Homo sapiens Extracellular tyrosine-protein kinase PKDCC (PKDCC) [Q504Y2]

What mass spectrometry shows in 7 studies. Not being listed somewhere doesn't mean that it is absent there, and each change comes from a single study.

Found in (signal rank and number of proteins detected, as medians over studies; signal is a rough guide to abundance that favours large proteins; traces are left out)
  iPSC-derived cardiomyocytes [no. 6800 of 11000 (1 study)]

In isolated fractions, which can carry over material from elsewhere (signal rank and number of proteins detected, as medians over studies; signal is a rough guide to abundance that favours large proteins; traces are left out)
  colorectal cancer organoids, culture medium [no. 930 of 3700 (1 study)]

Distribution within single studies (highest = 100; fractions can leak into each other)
  RCH-ACV cells 100, KOPN-8 cells 25, Kasumi-10 cells 23, MHH-CALL-2 cells 22, down to BE-13 cells 7

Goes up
  embryoid body differentiation vs undifferentiated stem cells [embryoid bodies differentiated from human HS980 embryonic stem cells vs human HS980 embryonic stem cells]: 1.5-fold (n=3)
  day 1 vs day 0 of neuronal differentiation [H9 human embryonic stem cells differentiating into induced neurons by NGN2 induction]: 2.8-fold (n=2)
  day 2 vs day 0 of neuronal differentiation [H9 human embryonic stem cells differentiating into induced neurons by NGN2 induction]: 3.2-fold (n=2)
  day 4 vs day 0 of neuronal differentiation [H9 human embryonic stem cells differentiating into induced neurons by NGN2 induction]: 8.7-fold (n=2)
  day 6 vs day 0 of neuronal differentiation [H9 human embryonic stem cells differentiating into induced neurons by NGN2 induction]: 12-fold (n=2); this study has 3 more such comparisons
  day 3 of neuronal differentiation vs undifferentiated iPSCs [human KOLF2.1J iPSCs differentiated into neurons in culture]: 5.9-fold (n=5)
  day 7 of neuronal differentiation vs undifferentiated iPSCs [human KOLF2.1J iPSCs differentiated into neurons in culture]: 6-fold (n=5)
  day 10 of neuronal differentiation vs undifferentiated iPSCs [human KOLF2.1J iPSCs differentiated into neurons in culture]: 3.3-fold (n=5)
  day 14 of neuronal differentiation vs undifferentiated iPSCs [human KOLF2.1J iPSCs differentiated into neurons in culture]: 2.3-fold (n=5)
  day 21 of neuronal differentiation vs undifferentiated iPSCs [human KOLF2.1J iPSCs differentiated into neurons in culture]: 1.9-fold (n=5)

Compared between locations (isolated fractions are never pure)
  nucleus vs whole cell input [human neural stem cells]: 1.9-fold higher (n=4)
  nucleus vs cytosol [human neural stem cells]: 1.9-fold higher (n=4)